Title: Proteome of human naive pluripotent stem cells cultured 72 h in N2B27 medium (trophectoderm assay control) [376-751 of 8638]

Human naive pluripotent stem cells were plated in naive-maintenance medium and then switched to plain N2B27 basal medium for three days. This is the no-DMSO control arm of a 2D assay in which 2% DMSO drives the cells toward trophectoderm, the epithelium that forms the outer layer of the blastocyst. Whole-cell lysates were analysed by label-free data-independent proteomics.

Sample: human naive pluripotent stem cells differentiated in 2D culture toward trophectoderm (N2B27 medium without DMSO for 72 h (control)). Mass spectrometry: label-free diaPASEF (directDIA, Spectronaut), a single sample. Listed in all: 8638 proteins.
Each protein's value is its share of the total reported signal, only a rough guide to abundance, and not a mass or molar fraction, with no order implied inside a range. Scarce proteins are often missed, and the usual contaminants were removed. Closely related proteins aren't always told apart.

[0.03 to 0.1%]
• ACAT2
• ACO2
• ACP1
• ACTBL2
• ADH5
• ADSS2
• AGL
• AHNAK
• AHSA1
• AK4
• ALDOC
• ALPP
• ALYREF
• ANXA1
• AP1B1
• APEX1
• API5
• APRT
• ATP1A1
• ATP1B1
• ATP5F1C
• ATP5PO
• BUB3
• CAD
• CAND1
• CAPRIN1
• CAPZB
• CDC37
• CDC42
• CDK1
• CLDN6
• CLIC4
• CNBP
• CNN2
• CNN3
• COPA
• COX4I1
• CRIP1
• CS
• DARS1
• DDT
• DDX1
• DDX39A
• DDX3X
• DDX6
• DHX15
• DLAT
• DNMT3A
• DNMT3B
• DSTN
• EDF1
• EEF1D
• EIF1AY
• EIF2S2
• EIF3A
• EIF3B
• EIF3C
• EIF3D
• EIF3E
• EIF3G
• EIF3M
• EIF4B
• EIF4E
• EIF4G1
• EIF4G2
• EIF6
• ELAVL1
• ETF1
• EWSR1
• FDPS
• FEN1
• FKBP1A
• FKBP3
• G3BP1
• GANAB
• GAPVD1
• GARS1
• GART
• GFPT2
• GLOD4
• GLRX3
• GLUD1
• GMPS
• GNB2
• H1-0
• H2AC21
• HAS2
• HDAC1
• HMGB2
• HMGCS1
• HNRNPH3
• HNRNPR
• HYOU1
• IARS1
• IDH2
• IGF2BP1
• IMMT
• IMPDH2
• IPO7
• JPT2
• KARS1
• KHDRBS1
• LAMP1
• LIN28B
• LRBA
• LRPPRC
• LRRC47
• MAGOHB
• MAP4
• MAPRE1
• MAT2A
• MAT2B
• MCM2
• MCM4
• MCM6
• MCM7
• MRPL38
• MRTO4
• MSH2
• MSH6
• MSN
• MTHFD1
• MYL12B/MYL12A
• MYL9
• NAP1L4
• NME1
• NOLC1
• NOP2
• NOP56
• NPEPPS
• NQO1
• NUP214
• P4HB
• PCMT1
• PDHB
• PFKP
• PLEC
• PLIN3
• PNP
• PPA1
• PPM1G
• PPP1CB
• PPP1CC
• PPP2CA
• PPP2R1A
• PRDX3
• PRDX5
• PRKCSH
• PRKDC
• PRMT1
• PRPF19
• PRPSAP1
• PSMA2
• PSMA3
• PSMA7
• PSMB1
• PSMB2
• PSMB3
• PSMB4
• PSMB6
• PSMB7
• PSMC1
• PSMC2
• PSMC6
• PSMD1
• PSMD11
• PSMD12
• PSMD2
• PSMD3
• PSME3
• PSPC1
• PUF60
• RAB2A
• RAB5A
• RAB6A
• RAB9B
• RAC1
• RALY
• RAP1B
• RARS1
• RBBP4
• RBM14
• RBM39
• RBM8A
• RCC1
• RNPEP
• RPN2
• RPS15
• RPS27
• RTCB
• RUVBL1
• RUVBL2
• S100A11
• S100A13
• SARNP
• SARS1
• SF1
• SF3A3
• SF3B1
• SF3B6
• SHMT2
• SIX5
• SLC2A3
• SND1
• SNRPA
• SNRPA1
• SNRPD1
• SNU13
• SPTBN1
• SRM
• SRP14
• SRP9
• SRRM2
• SSBP1
• STOM
• SUGT1
• SUMO3
• SUPT16H
• SUSD2
• TARS3
• TBCA
• TBCB
• TOMM40
• TOP1
• TOP2A
• TPT1
• TUBB8
• TXNL1
• U2AF1
• UBE2I
• UBE2L3
• USP14
• UTF1
• VCL
• VDAC3
• WDR87
• XPO1
• YWHAE

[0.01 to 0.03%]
• ABCE1
• ACSL3
• ACTR2
• ACTR3
• ADRM1
• ALDH7A1
• ANP32B
• ANXA7
• AP2A1
• AP2B1
• AP2M1
• APEH
• ARCN1
• ARL8A
• ARMT1
• ARPC3
• ARRDC3
• ASNS
• ATAD3A
• ATG3
• ATP5MG
• ATP6V1A
• ATP6V1G1
• BAG6
• BAX
• BCAP31
• BCLAF1
• BZW1
• BZW2
• CBX1
• CCDC124
• CHORDC1
• CKMT2
• COPB1
• COPB2
• COX6C
• CPSF6
• CSDE1
• CTNNA1
• CTNND1
• CTTN
• CYCS
• DAZAP1
• DCXR
• DDX18
• DENR
• DHCR24
• DHCR7
• DLD
• DLST
• DNAJA1
• DNAJB1
• DYNC1H1
• ECH1
• EIF3F
• EIF3J
• FABP3
• FARSB
• FXR1
• G3BP2
• GNL2
• GOT1
• H2AX
• H3-7
• HADHA
• HADHB
• HARS1
• HEATR1
• HK1
• HPRT1
• JPT1
• LAMC1
• LARS1
• LUC7L2
• MAGED2
• MAPK1
• MARCKSL1
• MGST1
• MRRF
• MYEF2
• NAA15
• NHERF1
• NSUN2
• NUDT21
• NUP93
• OLA1
• PABPC4
• PABPN1
• PAFAH1B1
• PFAS
• PRPF8
• PRPS2
• PSMC4
• PSMD4
• PSMD6
• PSMD7
• PSMD8
• RAB10
• RAB1A
• RANGAP1
• RBM4
• RNPS1
• RTN4
• SAFB
• SAP18
• SAR1B
• SCARB1
• SEPTIN2
• SLIRP
• SMARCA5
• SNRNP200
• SNRPB2
• SPTAN1
• SRP68
• SRSF11
• SRSF5
• SSR4
• STOML2
• SURF4
• TARDBP
• TMED10
• TMED9
• TMEM109
• TMEM33
• TMX1
• TNPO1
• TPR
• TXNRD1
• UBA2
• UBE2D2
• USP28
• USP5
• VARS1
• VASP
• WASF1
• WDR12
• WRN
• ZNF207